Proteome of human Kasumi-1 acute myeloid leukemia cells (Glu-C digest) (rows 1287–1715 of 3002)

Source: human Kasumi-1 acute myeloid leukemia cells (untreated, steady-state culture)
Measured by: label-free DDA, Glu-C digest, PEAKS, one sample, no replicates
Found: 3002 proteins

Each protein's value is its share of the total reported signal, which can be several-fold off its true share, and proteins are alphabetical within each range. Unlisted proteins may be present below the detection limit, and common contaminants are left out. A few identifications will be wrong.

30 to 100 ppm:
gene,protein id,name
ABCF3,Q9NUQ8,ATP-binding cassette sub-family F member 3
ACAD9,Q9H845,"Complex I assembly factor ACAD9, mitochondrial"
ACBD6,Q9BR61,Acyl-CoA-binding domain-containing protein 6
ACSL1,P33121,Long-chain-fatty-acid--CoA ligase 1
ACSL3,O95573,Fatty acid CoA ligase Acsl3
ADAM17,P78536,Disintegrin and metalloproteinase domain-containing protein 17
ADAR,P55265,Double-stranded RNA-specific adenosine deaminase
ADI1,Q9BV57,Acireductone dioxygenase
ADNP,Q9H2P0,Activity-dependent neuroprotector homeobox protein
AGPAT5,Q9NUQ2,1-acyl-sn-glycerol-3-phosphate acyltransferase epsilon
AKAP8L,Q9ULX6,A-kinase anchor protein 8-like
ALDH1L2,Q3SY69,Mitochondrial 10-formyltetrahydrofolate dehydrogenase
ALDH6A1,Q02252,"Methylmalonate-semialdehyde/malonate-semialdehyde dehydrogenase [acylating], mitochondrial"
ANAPC5,Q9UJX4,Anaphase-promoting complex subunit 5
ANGEL2,Q5VTE6,Protein angel homolog 2
ANKRD22,Q5VYY1,Ankyrin repeat domain-containing protein 22
ANKS1A,Q92625,Ankyrin repeat and SAM domain-containing protein 1A
ANXA4,P09525,Annexin A4
AP1G1,O43747,AP-1 complex subunit gamma-1
AP3B1,O00203,AP-3 complex subunit beta-1
AP3S1,Q92572,AP-3 complex subunit sigma-1
APLP2,Q06481,Amyloid beta precursor like protein 2
ARHGAP32,A7KAX9,Rho GTPase-activating protein 32
ARPC5,O15511,Actin-related protein 2/3 complex subunit 5
ASDURF,L0R819,ASNSD1 upstream open reading frame protein
ASH2L,Q9UBL3,Set1/Ash2 histone methyltransferase complex subunit ASH2
ATAD2,Q6PL18,ATPase family AAA domain-containing protein 2
ATP5F1D,P30049,"ATP synthase F(1) complex subunit delta, mitochondrial"
ATP6V1C1,P21283,V-type proton ATPase subunit C 1
ATP6V1H,Q9UI12,V-type proton ATPase subunit H
BABAM1,Q9NWV8,BRISC and BRCA1-A complex member 1
BLOC1S2,Q6QNY1,Biogenesis of lysosome-related organelles complex 1 subunit 2
BOD1L1,Q8NFC6,Biorientation of chromosomes in cell division protein 1-like 1
BOP1,Q14137,Ribosome biogenesis protein BOP1
BRCC3,P46736,Lys-63-specific deubiquitinase BRCC36
BRD4,O60885,Bromodomain-containing protein 4
BRD8,Q9H0E9,Bromodomain-containing protein 8
BSDC1,Q9NW68,BSD domain-containing protein 1
BUD23,O43709,18S rRNA (guanine-N(7))-methyltransferase
C11orf98,E9PRG8,Uncharacterized protein C11orf98
C19orf25,Q9UFG5,UPF0449 protein C19orf25
C1D,Q13901,Nuclear nucleic acid-binding protein C1D
C8orf33,Q9H7E9,UPF0488 protein C8orf33
CBX2,Q14781,Chromobox protein homolog 2
CBX5,P45973,Chromobox protein homolog 5
CCDC43,Q96MW1,Coiled-coil domain-containing protein 43
CCDC59,Q9P031,Thyroid transcription factor 1-associated protein 26
CCDC86,Q9H6F5,Coiled-coil domain-containing protein 86
CCDC91,Q7Z6B0,Coiled-coil domain-containing protein 91
CCNY,Q8ND76,Cyclin-Y
CD300A,Q9UGN4,CMRF35-like molecule 8
CD34,P28906,Hematopoietic progenitor cell antigen CD34
CDC16,Q13042,Cell division cycle protein 16 homolog
CDC27,P30260,Cell division cycle protein 27 homolog
CDK2,P24941,Cyclin-dependent kinase 2
CDK7,P50613,Cyclin-dependent kinase 7
CDYL,Q9Y232,Chromodomain Y-like protein
CEBPZ,Q03701,CCAAT/enhancer-binding protein zeta
CELF2,O95319,CUGBP Elav-like family member 2
CFDP1,Q9UEE9,Craniofacial development protein 1
CGREF1,Q99674,Cell growth regulator with EF hand domain protein 1
CHCHD2,Q9Y6H1,Coiled-coil-helix-coiled-coil-helix domain-containing protein 2
CHCHD6,Q9BRQ6,MICOS complex subunit MIC25
CHMP1B,Q7LBR1,Charged multivesicular body protein 1b
CHMP6,Q96FZ7,Charged multivesicular body protein 6
CHTF18,Q8WVB6,Chromosome transmission fidelity protein 18 homolog
CLCC1,Q96S66,Chloride channel CLIC-like protein 1
CMSS1,Q9BQ75,Protein CMSS1
CMTM6,Q9NX76,CKLF-like MARVEL transmembrane domain-containing protein 6
CNOT11,Q9UKZ1,CCR4-NOT transcription complex subunit 11
CNPY2,Q9Y2B0,Protein canopy homolog 2
COG7,P83436,Conserved oligomeric Golgi complex subunit 7
COIL,P38432,Coilin
COMMD8,Q9NX08,COMM domain-containing protein 8
COPS2,P61201,COP9 signalosome complex subunit 2
COPS6,Q7L5N1,COP9 signalosome complex subunit 6
COPS7B,Q9H9Q2,COP9 signalosome complex subunit 7b
CPOX,P36551,"Oxygen-dependent coproporphyrinogen-III oxidase, mitochondrial"
CPT2,P23786,"Carnitine O-palmitoyltransferase 2, mitochondrial"
CSNK2B,P67870,Casein kinase II subunit beta
CSTF2,P33240,Cleavage stimulation factor subunit 2
CTNNA1,P35221,Catenin alpha-1
CUL5,Q93034,Cullin-5
CUSTOS,Q96C57,Protein CUSTOS
CWC22,Q9HCG8,Pre-mRNA-splicing factor CWC22 homolog
CWC27,Q6UX04,Spliceosome-associated protein CWC27 homolog
DAP3,P51398,Small ribosomal subunit protein mS29
DCK,P27707,Deoxycytidine kinase
DDX27,Q96GQ7,Probable ATP-dependent RNA helicase DDX27
DDX52,Q9Y2R4,Probable ATP-dependent RNA helicase DDX52
DGCR8,Q8WYQ5,Microprocessor complex subunit DGCR8
DGUOK,Q16854,"Deoxyguanosine kinase, mitochondrial"
DHODH,Q02127,"Dihydroorotate dehydrogenase (quinone), mitochondrial"
DHRS7,Q9Y394,Dehydrogenase/reductase SDR family member 7
DHX15,O43143,ATP-dependent RNA helicase DHX15
DHX36,Q9H2U1,ATP-dependent DNA/RNA helicase DHX36
DHX8,Q14562,ATP-dependent RNA helicase DHX8
DIP2B,Q9P265,Disco-interacting protein 2 homolog B
DLGAP5,Q15398,Disks large-associated protein 5
DNAAF5,Q86Y56,Dynein axonemal assembly factor 5
DNAJC13,O75165,DnaJ homolog subfamily C member 13
DNAJC9,Q8WXX5,DnaJ homolog subfamily C member 9
DNPEP,Q9ULA0,Aspartyl aminopeptidase
DNTTIP2,Q5QJE6,Deoxynucleotidyltransferase terminal-interacting protein 2
DOCK2,Q92608,Dedicator of cytokinesis protein 2
DOCK7,Q96N67,Dedicator of cytokinesis protein 7
DOHH,Q9BU89,Deoxyhypusine hydroxylase
DPYSL4,O14531,Dihydropyrimidinase-related protein 4
DRG1,Q9Y295,Developmentally-regulated GTP-binding protein 1
ECHS1,P30084,"Enoyl-CoA hydratase, mitochondrial"
EEF1E1,O43324,Eukaryotic translation elongation factor 1 epsilon-1
EFHD2,Q96C19,EF-hand domain-containing protein D2
EGFL7,Q9UHF1,Epidermal growth factor-like protein 7
EHBP1L1,Q8N3D4,EH domain-binding protein 1-like protein 1
EIF3D,O15371,Eukaryotic translation initiation factor 3 subunit D
EIPR1,Q53HC9,EARP and GARP complex-interacting protein 1
ELAC2,Q9BQ52,Zinc phosphodiesterase ELAC protein 2
ELF1,P32519,ETS-related transcription factor Elf-1
ENOPH1,Q9UHY7,Enolase-phosphatase E1
EP300,Q09472,Histone acetyltransferase p300
ERCC2,P18074,General transcription and DNA repair factor IIH helicase subunit XPD
ETF1,P62495,Eukaryotic peptide chain release factor subunit 1
ETHE1,O95571,"Persulfide dioxygenase ETHE1, mitochondrial"
EXOSC10,Q01780,Exosome complex component 10
FAIM,Q9NVQ4,Fas apoptotic inhibitory molecule 1
FAM50A,Q14320,Protein FAM50A
FAM76B,Q5HYJ3,Protein FAM76B
FAM98A,Q8NCA5,Protein FAM98A
FGD3,Q5JSP0,"FYVE, RhoGEF and PH domain-containing protein 3"
FLI1,Q01543,Friend leukemia integration 1 transcription factor
FLYWCH2,Q96CP2,FLYWCH family member 2
FNBP4,Q8N3X1,Formin-binding protein 4
FRYL,O94915,Protein furry homolog-like
G3BP2,Q9UN86,Ras GTPase-activating protein-binding protein 2
GADD45GIP1,Q8TAE8,Large ribosomal subunit protein mL64
GAK,O14976,Cyclin-G-associated kinase
GALNT1,Q10472,Polypeptide N-acetylgalactosaminyltransferase 1
GATB,O75879,"Glutamyl-tRNA(Gln) amidotransferase subunit B, mitochondrial"
GCAT,O75600,"2-amino-3-ketobutyrate coenzyme A ligase, mitochondrial"
GEMIN6,Q8WXD5,Gem-associated protein 6
GIPC1,O14908,PDZ domain-containing protein GIPC1
GMEB1,Q9Y692,Glucocorticoid modulatory element-binding protein 1
GNG7,O60262,Guanine nucleotide-binding protein G(I)/G(S)/G(O) subunit gamma-7
GNL2,Q13823,Nucleolar GTP-binding protein 2
GOLPH3,Q9H4A6,Golgi phosphoprotein 3
GOLPH3L,Q9H4A5,Golgi phosphoprotein 3-like
GPATCH11,Q8N954,G patch domain-containing protein 11
GPATCH4,Q5T3I0,G patch domain-containing protein 4
GPD1L,Q8N335,Glycerol-3-phosphate dehydrogenase 1-like protein
GPKOW,Q92917,G-patch domain and KOW motifs-containing protein
GTF2E2,P29084,Transcription initiation factor IIE subunit beta
GTF3C4,Q9UKN8,General transcription factor 3C polypeptide 4
GUSB,P08236,Beta-glucuronidase
HAUS8,Q9BT25,HAUS augmin-like complex subunit 8
HDDC3,Q8N4P3,"Guanosine-3',5'-bis(diphosphate) 3'-pyrophosphohydrolase MESH1"
HDGFL2,Q7Z4V5,Hepatoma-derived growth factor-related protein 2
HDHD2,Q9H0R4,Haloacid dehalogenase-like hydrolase domain-containing protein 2
HEATR3,Q7Z4Q2,HEAT repeat-containing protein 3
HEBP2,Q9Y5Z4,Heme-binding protein 2
HGH1,Q9BTY7,Protein HGH1 homolog
HMCES,Q96FZ2,Abasic site processing protein HMCES
HMG20B,Q9P0W2,SWI/SNF-related matrix-associated actin-dependent regulator of chromatin subfamily E member 1-related
HMGCS1,Q01581,"Hydroxymethylglutaryl-CoA synthase, cytoplasmic"
HPDL,Q96IR7,4-hydroxyphenylpyruvate dioxygenase-like protein
HSD17B10,Q99714,3-hydroxyacyl-CoA dehydrogenase type-2
HSF1,Q00613,Heat shock factor protein 1
IDH3A,P50213,"Isocitrate dehydrogenase [NAD] subunit alpha, mitochondrial"
ILKAP,Q9H0C8,Integrin-linked kinase-associated serine/threonine phosphatase 2C
INSR,P06213,Insulin receptor
INTS12,Q96CB8,Integrator complex subunit 12
IPO4,Q8TEX9,Importin-4
IRAK4,Q9NWZ3,Interleukin-1 receptor-associated kinase 4
IRF2BP1,Q8IU81,Interferon regulatory factor 2-binding protein 1
ITGB2,P05107,Integrin beta-2
JUND,P17535,Transcription factor JunD
KDM4B,O94953,Lysine-specific demethylase 4B
KMT2D,O14686,Histone-lysine N-methyltransferase 2D
LDAH,Q9H6V9,Lipid droplet-associated hydrolase
LPCAT1,Q8NF37,Lysophosphatidylcholine acyltransferase 1
MAP1S,Q66K74,Microtubule-associated protein 1S
MAP7D3,Q8IWC1,MAP7 domain-containing protein 3
MAPRE1,Q15691,Microtubule-associated protein RP/EB family member 1
MCMBP,Q9BTE3,Mini-chromosome maintenance complex-binding protein
MDN1,Q9NU22,Midasin
MECP2,P51608,Methyl-CpG-binding protein 2
MED4,Q9NPJ6,Mediator of RNA polymerase II transcription subunit 4
MEPCE,Q7L2J0,7SK snRNA methylphosphate capping enzyme
METTL1,Q9UBP6,tRNA (guanine-N(7)-)-methyltransferase
METTL8,Q9H825,"tRNA N(3)-cytidine methyltransferase METTL8, mitochondrial"
MFAP1,P55081,Microfibrillar-associated protein 1
MLH1,P40692,DNA mismatch repair protein Mlh1
MORF4L1,Q9UBU8,Mortality factor 4-like protein 1
MRC2,Q9UBG0,C-type mannose receptor 2
MRGBP,Q9NV56,MRG/MORF4L-binding protein
MRM1,Q6IN84,"rRNA methyltransferase 1, mitochondrial"
MRPL24,Q96A35,Large ribosomal subunit protein uL24m
MRPL27,Q9P0M9,Large ribosomal subunit protein bL27m
MRPL32,Q9BYC8,Large ribosomal subunit protein bL32m
MRPL42,Q9Y6G3,Large ribosomal subunit protein mL42
MRPL46,Q9H2W6,Large ribosomal subunit protein mL46
MRPL53,Q96EL3,Large ribosomal subunit protein mL53
MRPS22,P82650,Small ribosomal subunit protein mS22
MRPS26,Q9BYN8,Small ribosomal subunit protein mS26
MRPS31,Q92665,Small ribosomal subunit protein mS31
MRPS5,P82675,Small ribosomal subunit protein uS5m
MRPS7,Q9Y2R9,Small ribosomal subunit protein uS7m
MSRB2,Q9Y3D2,"Methionine-R-sulfoxide reductase B2, mitochondrial"
MTF2,Q9Y483,Metal-response element-binding transcription factor 2
MTHFD1L,Q6UB35,"Monofunctional C1-tetrahydrofolate synthase, mitochondrial"
MTREX,P42285,Exosome RNA helicase MTR4
MTX2,O75431,Metaxin-2
MYBBP1A,Q9BQG0,Myb-binding protein 1A
MYO1G,B0I1T2,Unconventional myosin-Ig
MYO9B,Q13459,Unconventional myosin-IXb
NAA20,P61599,N-alpha-acetyltransferase 20
NAPRT,Q6XQN6,Nicotinate phosphoribosyltransferase
NAXE,Q8NCW5,NAD(P)H-hydrate epimerase
NCAPD2,Q15021,Condensin complex subunit 1
NCOR2,Q9Y618,Nuclear receptor corepressor 2
NDUFA13,Q9P0J0,NADH dehydrogenase [ubiquinone] 1 alpha subcomplex subunit 13
NDUFB6,O95139,NADH dehydrogenase [ubiquinone] 1 beta subcomplex subunit 6
NDUFS1,P28331,"NADH-ubiquinone oxidoreductase 75 kDa subunit, mitochondrial"
NELFA,Q9H3P2,Negative elongation factor A
NGLY1,Q96IV0,Peptide-N(4)-(N-acetyl-beta-glucosaminyl)asparagine amidase
NIFK,Q9BYG3,MKI67 FHA domain-interacting nucleolar phosphoprotein
NIPSNAP3A,Q9UFN0,Protein NipSnap homolog 3A
NMD3,Q96D46,60S ribosomal export protein NMD3
NMI,Q13287,N-myc-interactor
NOL6,Q9H6R4,Nucleolar protein 6
NOL8,Q76FK4,Nucleolar protein 8
NONO,Q15233,Non-POU domain-containing octamer-binding protein
NOP14,P78316,Nucleolar protein 14
NPM3,O75607,Nucleoplasmin-3
NSRP1,Q9H0G5,Nuclear speckle splicing regulatory protein 1
NUDCD2,Q8WVJ2,NudC domain-containing protein 2
NUP133,Q8WUM0,Nuclear pore complex protein Nup133
NUP54,Q7Z3B4,Nucleoporin p54
NUP85,Q9BW27,Nuclear pore complex protein Nup85
NUP88,Q99567,Nuclear pore complex protein Nup88
OGT,O15294,UDP-N-acetylglucosamine--peptide N-acetylglucosaminyltransferase 110 kDa subunit
OSBP,P22059,Oxysterol-binding protein 1
OXSM,Q9NWU1,"3-oxoacyl-[acyl-carrier-protein] synthase, mitochondrial"
P2RY8,Q86VZ1,S-geranylgeranyl-glutathione receptor P2RY8
PAFAH1B3,Q15102,Platelet-activating factor acetylhydrolase IB subunit alpha1
PAPOLA,P51003,Poly(A) polymerase alpha
PAWR,Q96IZ0,PRKC apoptosis WT1 regulator protein
PCNP,Q8WW12,PEST proteolytic signal-containing nuclear protein
PDCD11,Q14690,Protein RRP5 homolog
PDCL3,Q9H2J4,Phosducin-like protein 3
PDHX,O00330,"Pyruvate dehydrogenase protein X component, mitochondrial"
PDS5B,Q9NTI5,Sister chromatid cohesion protein PDS5 homolog B
PDXK,O00764,Pyridoxal kinase
PEX14,O75381,Peroxisomal membrane protein PEX14
PEX3,P56589,Peroxisomal biogenesis factor 3
PGM1,P36871,Phosphoglucomutase-1
PHAX,Q9H814,Phosphorylated adapter RNA export protein
PIR,O00625,Pirin
PITPNA,Q00169,Phosphatidylinositol transfer protein alpha isoform
PLAA,Q9Y263,Phospholipase A-2-activating protein
PLCB3,Q01970,"1-phosphatidylinositol 4,5-bisphosphate phosphodiesterase beta-3"
PLD1,Q13393,Phospholipase D1
PLRG1,O43660,Pleiotropic regulator 1
PM20D2,Q8IYS1,Xaa-Arg dipeptidase
PMVK,Q15126,Phosphomevalonate kinase
PNO1,Q9NRX1,RNA-binding protein PNO1
PNPO,Q9NVS9,Pyridoxine-5'-phosphate oxidase
POFUT1,Q9H488,GDP-fucose protein O-fucosyltransferase 1
POLB,P06746,DNA polymerase beta
POLR2B,P30876,DNA-directed RNA polymerase II subunit RPB2
POLR2C,P19387,DNA-directed RNA polymerase II subunit RPB3
POLR2J,P52435,DNA-directed RNA polymerase II subunit RPB11-a
POP1,Q99575,Ribonucleases P/MRP protein subunit POP1
POR,P16435,NADPH--cytochrome P450 reductase
PPFIA1,Q13136,Liprin-alpha-1
PPIP5K2,O43314,Inositol hexakisphosphate and diphosphoinositol-pentakisphosphate kinase 2
PPOX,P50336,Protoporphyrinogen oxidase
PPP2CA,P67775,Serine/threonine-protein phosphatase 2A catalytic subunit alpha isoform
PPP4C,P60510,Serine/threonine-protein phosphatase 4 catalytic subunit
PPP4R2,Q9NY27,Serine/threonine-protein phosphatase 4 regulatory subunit 2
PPP6R1,Q9UPN7,Serine/threonine-protein phosphatase 6 regulatory subunit 1
PRIM2,P49643,DNA primase large subunit
PRKCA,P17252,Protein kinase C alpha type
PRPF4,O43172,U4/U6 small nuclear ribonucleoprotein Prp4
PRPSAP2,O60256,Phosphoribosyl pyrophosphate synthase-associated protein 2
PSMB3,P49720,Proteasome subunit beta type-3
PSMD2,Q13200,26S proteasome non-ATPase regulatory subunit 2
PTPA,Q15257,Serine/threonine-protein phosphatase 2A activator
PTPN23,Q9H3S7,Tyrosine-protein phosphatase non-receptor type 23
PTRH2,Q9Y3E5,"Peptidyl-tRNA hydrolase 2, mitochondrial"
PURA,Q00577,Transcriptional activator protein Pur-alpha
PUS1,Q9Y606,Pseudouridylate synthase 1 homolog
PWP2,Q15269,Periodic tryptophan protein 2 homolog
PYCR2,Q96C36,Pyrroline-5-carboxylate reductase 2
RAB11A,P62491,Ras-related protein Rab-11A
RAB38,P57729,Ras-related protein Rab-38
RAB3GAP1,Q15042,Rab3 GTPase-activating protein catalytic subunit
RAB5A,P20339,Ras-related protein Rab-5A
RABGGTA,Q92696,Geranylgeranyl transferase type-2 subunit alpha
RBBP6,Q7Z6E9,E3 ubiquitin-protein ligase RBBP6
RBIS,Q8N0T1,Ribosomal biogenesis factor
RBM12B,Q8IXT5,RNA-binding protein 12B
RBM15B,Q8NDT2,Putative RNA-binding protein 15B
RBM17,Q96I25,Splicing factor 45
RBM7,Q9Y580,RNA-binding protein 7
RBMX2,Q9Y388,"RNA-binding motif protein, X-linked 2"
RCN1,Q15293,Reticulocalbin-1
RDX,P35241,Radixin
RIOX2,Q8IUF8,Ribosomal oxygenase 2
RNASEH2B,Q5TBB1,Ribonuclease H2 subunit B
RNF2,Q99496,E3 ubiquitin-protein ligase RING2
RP2,O75695,Protein XRP2
RPA1,P27694,Replication protein A 70 kDa DNA-binding subunit
RPIA,P49247,Ribose-5-phosphate isomerase
RPL30,P62888,Large ribosomal subunit protein eL30
RPP25,Q9BUL9,Ribonuclease P protein subunit p25
RRP1,P56182,Ribosomal RNA processing protein 1 homolog A
RRP15,Q9Y3B9,RRP15-like protein
RRP8,O43159,Ribosomal RNA-processing protein 8
RRP9,O43818,U3 small nucleolar RNA-interacting protein 2
RSRC2,Q7L4I2,Arginine/serine-rich coiled-coil protein 2
RTF2,Q9BY42,Replication termination factor 2
RUNX1T1,Q06455,Protein CBFA2T1
S100A11,P31949,Protein S100-A11
SAMM50,Q9Y512,Sorting and assembly machinery component 50 homolog
SAR1B,Q9Y6B6,Small COPII coat GTPase SAR1B
SCFD1,Q8WVM8,Sec1 family domain-containing protein 1
SCML2,Q9UQR0,Sex comb on midleg-like protein 2
SCO1,O75880,"Protein SCO1 homolog, mitochondrial"
SCOC,Q9UIL1,Short coiled-coil protein
SCP2,P22307,Sterol carrier protein 2
SDCBP,O00560,Syntenin-1
SDE2,Q6IQ49,Splicing regulator SDE2
SDF2,Q99470,Stromal cell-derived factor 2
SDF2L1,Q9HCN8,Stromal cell-derived factor 2-like protein 1
SDF4,Q9BRK5,45 kDa calcium-binding protein
SDSL,Q96GA7,Serine dehydratase-like
SEC23B,Q15437,Protein transport protein Sec23B
SEC62,Q99442,Translocation protein SEC62
SF3B5,Q9BWJ5,Splicing factor 3B subunit 5
SF3B6,Q9Y3B4,Splicing factor 3B subunit 6
SIPA1,Q96FS4,Signal-induced proliferation-associated protein 1
SLC16A3,O15427,Monocarboxylate transporter 4
SLC2A3,P11169,"Solute carrier family 2, facilitated glucose transporter member 3"
SLC38A10,Q9HBR0,Solute carrier family 38 member 10
SLC39A6,Q13433,Zinc transporter ZIP6
SMAD4,Q13485,Mothers against decapentaplegic homolog 4
SMARCD2,Q92925,SWI/SNF-related matrix-associated actin-dependent regulator of chromatin subfamily D member 2
SMARCE1,Q969G3,SWI/SNF-related matrix-associated actin-dependent regulator of chromatin subfamily E member 1
SNRPC,P09234,U1 small nuclear ribonucleoprotein C
SNX6,Q9UNH7,Sorting nexin-6
SORD,Q00796,Sorbitol dehydrogenase
SPC25,Q9HBM1,Kinetochore protein Spc25
SPTLC1,O15269,Serine palmitoyltransferase 1
SREK1,Q8WXA9,Splicing regulatory glutamine/lysine-rich protein 1
SRP72,O76094,Signal recognition particle subunit SRP72
SRPRA,P08240,Signal recognition particle receptor subunit alpha
STAG2,Q8N3U4,Cohesin subunit SA-2
STAMBP,O95630,STAM-binding protein
STAT5B,P51692,Signal transducer and activator of transcription 5B
STK39,Q9UEW8,STE20/SPS1-related proline-alanine-rich protein kinase
STX18,Q9P2W9,Syntaxin-18
STXBP2,Q15833,Syntaxin-binding protein 2
SUGP1,Q8IWZ8,SURP and G-patch domain-containing protein 1
SUGP2,Q8IX01,SURP and G-patch domain-containing protein 2
SUMO1,P63165,Small ubiquitin-related modifier 1
SUPV3L1,Q8IYB8,"ATP-dependent RNA helicase SUPV3L1, mitochondrial"
TACC3,Q9Y6A5,Transforming acidic coiled-coil-containing protein 3
TBC1D5,Q92609,TBC1 domain family member 5
TBCD,Q9BTW9,Tubulin-specific chaperone D
TBL1XR1,Q9BZK7,F-box-like/WD repeat-containing protein TBL1XR1
TDP1,Q9NUW8,Tyrosyl-DNA phosphodiesterase 1
TELO2,Q9Y4R8,Telomere length regulation protein TEL2 homolog
TEX264,Q9Y6I9,Testis-expressed protein 264
THOC5,Q13769,THO complex subunit 5
THUMPD3,Q9BV44,tRNA (guanine(6)-N(2))-methyltransferase THUMP3
TIMM9,Q9Y5J7,Mitochondrial import inner membrane translocase subunit Tim9
TIPRL,O75663,TIP41-like protein
TM9SF2,Q99805,Transmembrane 9 superfamily member 2
TMF1,P82094,TATA element modulatory factor
TMOD1,P28289,Tropomodulin-1
TNKS1BP1,Q9C0C2,182 kDa tankyrase-1-binding protein
TOE1,Q96GM8,Target of EGR1 protein 1
TP53BP1,Q12888,TP53-binding protein 1
TRIM56,Q9BRZ2,E3 ubiquitin-protein ligase TRIM56
TRIP11,Q15643,Thyroid receptor-interacting protein 11
TRMT1,Q9NXH9,tRNA (guanine(26)-N(2))-dimethyltransferase
TRMT112,Q9UI30,Multifunctional methyltransferase subunit TRM112-like protein
TRRAP,Q9Y4A5,Transformation/transcription domain-associated protein
TSEN54,Q7Z6J9,tRNA-splicing endonuclease subunit Sen54
TSN,Q15631,Translin
TTK,P33981,Dual specificity protein kinase TTK
TUBG1,P23258,Tubulin gamma-1 chain
TXNDC17,Q9BRA2,Thioredoxin domain-containing protein 17
TXNRD2,Q9NNW7,"Thioredoxin reductase 2, mitochondrial"
UBA3,Q8TBC4,NEDD8-activating enzyme E1 catalytic subunit
UBAC1,Q9BSL1,Ubiquitin-associated domain-containing protein 1
UBE2E2,Q96LR5,Ubiquitin-conjugating enzyme E2 E2
UBL4A,P11441,Ubiquitin-like protein 4A
UBR7,Q8N806,Putative E3 ubiquitin-protein ligase UBR7
UBXN7,O94888,UBX domain-containing protein 7
UFD1,Q92890,Ubiquitin recognition factor in ER-associated degradation protein 1
UPF2,Q9HAU5,Regulator of nonsense transcripts 2
USP16,Q9Y5T5,Ubiquitin carboxyl-terminal hydrolase 16
UTP23,Q9BRU9,rRNA-processing protein UTP23 homolog
VCPIP1,Q96JH7,Deubiquitinating protein VCPIP1
VPS11,Q9H270,Vacuolar protein sorting-associated protein 11 homolog
WAPL,Q7Z5K2,Wings apart-like protein homolog
WARS1,P23381,"Tryptophan--tRNA ligase, cytoplasmic"
WDR12,Q9GZL7,Ribosome biogenesis protein WDR12
WDR33,Q9C0J8,pre-mRNA 3' end processing protein WDR33
WDR36,Q8NI36,WD repeat-containing protein 36
WDR77,Q9BQA1,Methylosome protein WDR77
XAB2,Q9HCS7,Pre-mRNA-splicing factor SYF1
XRCC1,P18887,DNA repair protein XRCC1
YLPM1,P49750,YLP motif-containing protein 1
YME1L1,Q96TA2,ATP-dependent zinc metalloprotease YME1L1
YWHAH,Q04917,14-3-3 protein eta
YY1,P25490,Transcriptional repressor protein YY1
ZBTB11,O95625,Zinc finger and BTB domain-containing protein 11
ZC3H13,Q5T200,Zinc finger CCCH domain-containing protein 13
ZCCHC8,Q6NZY4,Zinc finger CCHC domain-containing protein 8
ZNF280D,Q6N043,Zinc finger protein 280D

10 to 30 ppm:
gene,accession,name
BCAT1,P54687,"Branched-chain-amino-acid aminotransferase, cytosolic"
CCDC51,Q96ER9,Mitochondrial potassium channel
DCTD,P32321,Deoxycytidylate deaminase
DHX37,Q8IY37,Probable ATP-dependent RNA helicase DHX37
KDM5C,P41229,Lysine-specific demethylase 5C
SPR,P35270,Sepiapterin reductase
SUPT6H,Q7KZ85,Transcription elongation factor SPT6